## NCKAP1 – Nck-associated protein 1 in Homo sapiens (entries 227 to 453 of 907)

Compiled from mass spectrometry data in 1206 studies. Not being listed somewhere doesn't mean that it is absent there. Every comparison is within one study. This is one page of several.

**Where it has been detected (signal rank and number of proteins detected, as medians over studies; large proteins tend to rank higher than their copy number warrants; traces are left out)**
  SK-OV-3 cells: no. 940 of 4400 (4 studies, 510 to 2600)
  astrocytes (Homo sapiens with Severe acute respiratory syndrome coronavirus 2): no. 1100 of 5600 (1 study)
  293T cells: no. 1000 of 5400 (2 studies, 840 to 1200)
  Hs 578T cells: no. 1100 of 5600 (2 studies, 960 to 1200)
  keratinocytes: no. 920 of 4100 (6 studies, 660 to 1400)
  SK-N-BE(2) cells (Homo sapiens with Human alphaherpesvirus 3): no. 1100 of 5600 (1 study)
  urothelial tumor cells: no. 880 of 3700 (1 study)
  meninges: no. 760 of 2800 (2 studies, 470 to 1000)
  liver endothelial cells: no. 1300 of 8400 (1 study)
  SK-BR-3 cells: no. 960 of 4400 (2 studies, 270 to 1700)
  substantia nigra: no. 820 of 3200 (4 studies, 270 to 1400)
  neural stem cells: no. 1300 of 8400 (2 studies, 560 to 2100)
  HaCaT cells: no. 1100 of 5800 (5 studies, 580 to 1300)
  OECM-1 cells: no. 1200 of 6700 (1 study)
  MAST109 cells: no. 1400 of 8700 (1 study)
  stem cell-derived cardiomyocyte aggregates: no. 920 of 4000 (1 study)
  RKO cells: no. 1100 of 5200 (9 studies, middle half 860 to 1400)
  stem cell-derived islets: no. 1000 of 4700 (1 study)
  blood outgrowth endothelial cells: no. 1300 of 8300 (1 study)
  AsPC-1 cells: no. 930 of 4000 (3 studies, 340 to 1100)
  HT-1080 cells: no. 1000 of 5000 (5 studies, 840 to 2300)
  astrocytes (Homo sapiens with Human immunodeficiency virus 1 with Severe acute respiratory syndrome coronavirus 2): no. 1100 of 5600 (1 study)
  SK-N-BE(2) cells: no. 1200 of 6600 (2 studies, 1000 to 1400)
  NCI-H838 cells: no. 830 of 3100 (1 study)
  transplanted colon organoids: no. 1000 of 4700 (1 study)
  olfactory mucosa: no. 860 of 3300 (1 study)
  IMR-32 cells: no. 840 of 3200 (1 study)
  HUVEC: no. 1200 of 6300 (6 studies, 570 to 1500)
  Ewing sarcoma cells: no. 1300 of 7300 (1 study)
  neuroblastoma cells: no. 930 of 3800 (1 study)
  Caco-2 cells: no. 1100 of 4900 (6 studies, 750 to 1600)
  iPSC-derived cardioids: no. 1000 of 4600 (1 study)
  92-1 cells: no. 820 of 2900 (1 study)
  gingival fibroblasts (Homo sapiens with Human alphaherpesvirus 1): no. 1100 of 5200 (1 study)
  SU.86.86 cells: no. 1300 of 7900 (1 study)
  coronary artery endothelial cells: no. 840 of 3100 (3 studies, 770 to 1300)
  tumor: no. 1200 of 6200 (1 study)
  foreskin fibroblasts: no. 830 of 3000 (3 studies, 440 to 1100)
  SK-HEP-1 cells: no. 920 of 3600 (1 study)
  SH-SY5Y cells: no. 1300 of 7300 (14 studies, middle half 820 to 1600)
  differentiated neurons: no. 870 of 3200 (1 study)
  OE33 cells: no. 1000 of 4600 (2 studies, 890 to 1200)
  Huh7 cells: no. 1300 of 7400 (9 studies, middle half 1200 to 2800)
  BT40 cells: no. 1100 of 4600 (1 study)
  Caki-1 cells: no. 550 of 1200 (1 study)
  skeletal muscle myotubes: no. 910 of 3400 (2 studies, 800 to 1000)
  T-REx-293 cells: no. 1300 of 7100 (2 studies, 1100 to 1600)
  colon goblet cells: no. 1300 of 6800 (1 study)
  A549 cells: no. 1200 of 6300 (28 studies, middle half 840 to 1600)
  C-28/I2 cells: no. 970 of 3800 (1 study)
  RERF-LC-KJ cells: no. 900 of 3300 (1 study)
  prostate cancer cells: no. 1400 of 8400 (2 studies, 890 to 2000)
  pericytes (Homo sapiens with Human immunodeficiency virus 1 with Severe acute respiratory syndrome coronavirus 2): no. 1300 of 6500 (1 study)
  Caco-2 cells (Homo sapiens with Severe acute respiratory syndrome coronavirus 2): no. 1100 of 5100 (4 studies, 770 to 3000)
  LPS141 cells: no. 1300 of 6600 (1 study)
  PC-3 cells: no. 1200 of 5800 (10 studies, middle half 1000 to 1700)
  pancreatic tumor: no. 1400 of 7600 (3 studies, 680 to 1700)
  articular chondrocytes: no. 1400 of 7200 (1 study)
  esophagus: no. 840 of 2800 (6 studies, 340 to 1500)
  honeycomb cyst airway: no. 950 of 3500 (1 study)
  placental villi (Homo sapiens with Zika virus): no. 910 of 3200 (1 study)
  cerebral thrombus: no. 370 of 530 (1 study)
  cancer-associated fibroblasts: no. 1300 of 6700 (2 studies, 530 to 2100)
  NCI-H23 cells: no. 1300 of 6100 (2 studies)
  KURAMOCHI cells: no. 1200 of 5100 (1 study)
  A2780 cells: no. 1400 of 7300 (3 studies, 1300 to 1500)
  OVCAR-3 cells: no. 1500 of 8700 (2 studies, 1400 to 1600)
  RD cells: no. 1400 of 7700 (2 studies)
  pancreas: no. 1100 of 4500 (5 studies, 1000 to 2000)
  MKL-1 cells (Homo sapiens with Merkel cell polyomavirus): no. 1000 of 3900 (1 study)
  bladder cancer cell lines: no. 1100 of 4900 (1 study)
  jejunal enterocytes: no. 1300 of 6200 (1 study)
  A1847 cells: no. 1100 of 4400 (1 study)
  myocardium: no. 1300 of 6000 (1 study)
  skin: no. 970 of 3400 (10 studies, middle half 870 to 1200)
  RT-112 cells: no. 840 of 2600 (2 studies, 810 to 860)
  brain microvascular endothelial cells: no. 1200 of 4900 (5 studies, 970 to 1400)
  PNT1A cells: no. 1200 of 5300 (1 study)
  HAP1 cells: no. 1400 of 7000 (12 studies, middle half 1000 to 2000)
  epidermis of skin equivalent: no. 1000 of 3700 (1 study)
  middle temporal gyrus: no. 950 of 3200 (1 study)
  iris: no. 880 of 2800 (1 study)
  umbilical vein endothelial cells: no. 1300 of 5600 (4 studies, 840 to 1600)
  HPAF-II cells: no. 1000 of 3800 (2 studies, 760 to 1300)
  DAOY cells: no. 1300 of 5900 (2 studies, 1000 to 1600)
  placental villi: no. 960 of 3200 (1 study)
  glomerulus: no. 720 of 1900 (3 studies, 490 to 1200)
  melanoma: no. 1400 of 7300 (3 studies, 500 to 2600)
  HFE145 cells: no. 820 of 2400 (1 study)
  myoblasts: no. 870 of 2700 (2 studies, 780 to 970)
  iPSC-derived astrocytes: no. 1400 of 6800 (4 studies, 880 to 2100)
  HBEC3-KT cells: no. 1200 of 4600 (1 study)
  skin tumor: no. 1400 of 6500 (1 study)
  CaOV3 cells: no. 1200 of 5000 (1 study)
  HCT116 cells: no. 1200 of 5400 (32 studies, middle half 1100 to 1500)
  SW620 cells: no. 1400 of 6500 (5 studies, 790 to 2000)
  ERα-CALUX cells: no. 1200 of 4700 (1 study)
  Calu-3 cells: no. 1500 of 7400 (2 studies, 1200 to 1800)
  myoblasts (Homo sapiens with Zika virus): no. 980 of 3300 (1 study)
  SW1463 cells: no. 1600 of 8600 (1 study)
  IGROV1 cells: no. 1200 of 5200 (1 study)
  induced hepatocytes: no. 1300 of 5900 (1 study)
  Flp-In T-REx 293 cells: no. 1600 of 8300 (1 study)
  ovarian carcinoma: no. 1200 of 4400 (1 study)
  mesenchymal stem cells: no. 1200 of 4800 (4 studies, 980 to 1600)
  HUVEC-CS cells: no. 1300 of 5900 (1 study)
  A549-ACE2 cells (Homo sapiens with Severe acute respiratory syndrome coronavirus 2): no. 1300 of 5700 (3 studies, 480 to 1400)
  WaGa cells (Homo sapiens with Merkel cell polyomavirus): no. 1100 of 4200 (1 study)
  UMRC-2 cells: no. 860 of 2400 (1 study)
  pericytes (Homo sapiens with Severe acute respiratory syndrome coronavirus 2): no. 1400 of 6500 (1 study)
  colon mucosa: no. 1100 of 3700 (4 studies, 830 to 1200)
  iPSC-derived midbrain dopaminergic neurons: no. 1400 of 6800 (2 studies, 820 to 2100)
  trophectoderm stem cells: no. 960 of 3000 (1 study)
  JHOC-5 cells: no. 1500 of 6900 (2 studies, 1400 to 1500)
  A549-ACE2 cells: no. 1300 of 5700 (3 studies, 510 to 1500)
  sperm: no. 1200 of 5000 (5 studies, 740 to 2700)
  A549-ACE2 cells (Homo sapiens with Severe acute respiratory syndrome-related coronavirus): no. 1300 of 5700 (1 study)
  intestinal organoid monolayers (Homo sapiens with microbial community): no. 1400 of 6300 (1 study)
  telencephalic organoids: no. 1400 of 5900 (1 study)
  HT-29 cells: no. 1500 of 7100 (6 studies, 1100 to 1700)
  brain organoids (Homo sapiens with Oropouche virus): no. 1300 of 5200 (1 study)
  MDA-MB-231 cells: no. 1200 of 4600 (36 studies, middle half 990 to 1700)
  SW480 cells: no. 1500 of 6700 (8 studies, middle half 1100 to 1800)
  cholangiocytes: no. 1600 of 7500 (1 study)
  temporal lobe: no. 1100 of 3800 (1 study)
  Flp-In 293 cells: no. 1600 of 7700 (1 study)
  HFF-1 cells: no. 1200 of 4700 (4 studies, 770 to 1600)
  cortical plate: no. 920 of 2600 (1 study)
  WI-38 cells: no. 910 of 2500 (1 study)
  NT2 cells: no. 1400 of 6100 (2 studies, 1300 to 1500)
  Panc-1 cells: no. 1400 of 5900 (7 studies, 480 to 2800)
  MIA PaCa-2 cells: no. 1400 of 5600 (10 studies, middle half 710 to 1600)
  NCI-H2030 cells: no. 1400 of 5600 (2 studies, 1100 to 1600)
  MCF10A cells: no. 1400 of 5600 (9 studies, middle half 1200 to 1700)
  U-87 MG cells: no. 1300 of 5200 (4 studies, 200 to 1900)
  tear fluid: no. 1000 of 3000 (3 studies, 470 to 1300)
  T24 cells: no. 1400 of 5700 (3 studies, 340 to 1500)
  NUGC cells: no. 880 of 2200 (1 study)
  PeTa cells: no. 1100 of 3700 (1 study)
  sensorimotor cortex: no. 1100 of 3200 (1 study)
  bone marrow mesenchymal progenitor cells: no. 1100 of 3500 (1 study)
  diffuse intrinsic pontine glioma cells: no. 1100 of 3300 (1 study)
  H226 cells: no. 1100 of 3100 (1 study)
  NCI-H292 cells: no. 1400 of 6000 (1 study)
  bone marrow mesenchymal stromal cells: no. 1300 of 4800 (2 studies, 930 to 1700)
  breast: no. 1200 of 4200 (4 studies, 940 to 1700)
  epidermis: no. 900 of 2300 (3 studies, 890 to 1500)
  lung tumor: no. 1300 of 4700 (5 studies, 800 to 2000)
  induced neurons: no. 1400 of 5900 (5 studies, 520 to 2500)
  dermal fibroblasts: no. 1400 of 5300 (10 studies, middle half 1100 to 1700)
  neuroepithelial stem cells: no. 1100 of 3200 (1 study)
  A375 cells: no. 1500 of 5900 (14 studies, middle half 890 to 1800)
  sputum: no. 840 of 1900 (2 studies, 600 to 1100)
  heart left ventricle: no. 1600 of 6800 (2 studies, 1300 to 1800)
  pancreatic neuroendocrine neoplasm: no. 1600 of 7000 (1 study)
  KYSE-270 cells: no. 1700 of 8300 (1 study)
  neural progenitor cells: no. 1500 of 6500 (4 studies, 1400 to 1700)
  induced pluripotent stem cells: no. 1600 of 7300 (18 studies, middle half 1400 to 1800)
  HEK293 cells: no. 1500 of 6000 (45 studies, middle half 1100 to 1800)
  lung microvascular endothelial cells: no. 1300 of 4600 (1 study)
  RPTEC/TERT1 cells: no. 1100 of 3300 (2 studies)
  endothelial colony forming cells: no. 1800 of 8300 (1 study)
  liver metastasis: no. 1600 of 7000 (1 study)
  glioblastoma cells: no. 1200 of 3600 (7 studies, 330 to 1600)
  HEK293A cells: no. 1300 of 4400 (1 study)
  SU-DIPGXIII cells: no. 1000 of 2600 (1 study)
  HEK293T cells: no. 1400 of 5500 (42 studies, middle half 1200 to 1900)
  MNT-1 cells: no. 1500 of 5800 (2 studies, 760 to 2200)
  SiHa cells (Homo sapiens with Human papillomavirus type 16): no. 1200 of 3900 (1 study)
  bone marrow stromal cells: no. 1000 of 2800 (2 studies)
  high-grade glioma: no. 1200 of 3500 (2 studies, 820 to 1500)
  Expi293F cells: no. 1200 of 3400 (1 study)
  MCF-7 cells: no. 1300 of 4600 (30 studies, middle half 960 to 1600)
  subcutaneous adipose tissue: no. 1200 of 3900 (3 studies, 1000 to 2600)
  motor cortex: no. 1100 of 3000 (1 study)
  coronary artery smooth muscle cells: no. 1200 of 3600 (2 studies)
  medulla oblongata: no. 1100 of 2900 (1 study)
  SNU-387 cells: no. 1600 of 6300 (2 studies, 270 to 2900)
  adipose tissue mast cells: no. 1100 of 3000 (1 study)
  kidney: no. 1300 of 3900 (5 studies, 800 to 1600)
  SK-MEL-239 cells: no. 1400 of 4700 (1 study)
  A549 cells (Homo sapiens with Severe acute respiratory syndrome coronavirus 2): no. 1300 of 4100 (4 studies, 930 to 2100)
  skin fibroblasts: no. 1300 of 4100 (9 studies, middle half 750 to 1500)
  MFM223 and MDA-MB-231 cells: no. 1700 of 6900 (1 study)
  pancreatic β-like cell spheroids: no. 980 of 2400 (1 study)
  SW48 cells: no. 1200 of 3400 (1 study)
  HSMM-C3 cells: no. 1300 of 4100 (1 study)
  JJN-3 cells: no. 1900 of 8400 (1 study)
  DKFZ-BT40 cells: no. 1500 of 5600 (1 study)
  DLD-1 cells: no. 1300 of 3800 (9 studies, middle half 1200 to 1400)
  brown adipocytes: no. 1100 of 3100 (1 study)
  trophectoderm-like cells: no. 1900 of 8600 (1 study)
  EGI-1 cells: no. 1600 of 5800 (1 study)
  ES-2 cells: no. 1400 of 4800 (1 study)
  dental pulp stem cells: no. 1400 of 4400 (1 study)
  cartilage chondrocytes: no. 1100 of 3100 (1 study)
  ACH-3P cells: no. 1100 of 2600 (1 study)
  podocytes: no. 1100 of 2700 (2 studies, 950 to 1200)
  lens: no. 650 of 980 (1 study)
  H441 cells: no. 1800 of 7600 (3 studies, 1700 to 2100)
  thyroid gland: no. 1300 of 4100 (2 studies, 1000 to 1600)
  ventricular zone: no. 1100 of 2600 (1 study)
  frontal lobe: no. 1100 of 3000 (1 study)
  low-grade serous ovarian carcinoma cell lines: no. 1500 of 5500 (1 study)
  iPSC-derived endothelial cells: no. 1700 of 6700 (1 study)
  OV231 cells: no. 1800 of 7200 (1 study)
  head and neck squamous cell carcinoma tumor: no. 2000 of 9200 (1 study)
  iPSC-derived midbrain progenitor cells: no. 1700 of 6700 (1 study)
  SK-MEL-2 cells: no. 1700 of 6600 (1 study)
  DKFZ-BT66 cells: no. 1600 of 5700 (1 study)
  22Rv1 cells: no. 1500 of 5200 (7 studies, 650 to 1700)
  451Lu cells: no. 1300 of 4000 (1 study)
  double-positive cells: no. 1600 of 5800 (1 study)
  2102Ep cells: no. 1200 of 3200 (1 study)
  AC16 cells: no. 1800 of 6500 (2 studies, 1700 to 1800)
  lung: no. 1300 of 3400 (9 studies, middle half 1100 to 1600)
  glioblastoma stem cells: no. 1200 of 2900 (2 studies, 820 to 1600)
  H4 cells: no. 1600 of 5100 (1 study)
  neurons: no. 1700 of 5800 (1 study)
  thyroid: no. 970 of 1900 (1 study)
  esophageal epithelium: no. 1100 of 2500 (1 study)
  iPSC-derived cardiomyocytes: no. 1500 of 4600 (8 studies, middle half 1300 to 1800)
  pheochromocytoma cells: no. 1300 of 3600 (1 study)
  lung alveoli: no. 920 of 1700 (1 study)
  ReN-derived astrocytes: no. 1100 of 2300 (1 study)
  MD55A3 cells: no. 2000 of 7700 (1 study)
  hESC-derived organoids: no. 1900 of 7200 (1 study)